## EOGT, EGF domain specific O-linked N-acetylglucosamine transferase in Sus scrofa [F1SFQ3]

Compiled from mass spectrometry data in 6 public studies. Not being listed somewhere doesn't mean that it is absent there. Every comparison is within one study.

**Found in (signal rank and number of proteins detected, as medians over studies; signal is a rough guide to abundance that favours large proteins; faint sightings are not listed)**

- lung  #2100 of 6100 (1 study)
- kidney  #1900 of 3300 (1 study)
- peripheral blood mononuclear cells  #1700 of 2800 (1 study)
- lung  #3000 of 4600 (1 study)
- pancreatic ductal organoids  #4400 of 8300 (1 study)
- anterior pituitary cells  #4400 of 6400 (1 study)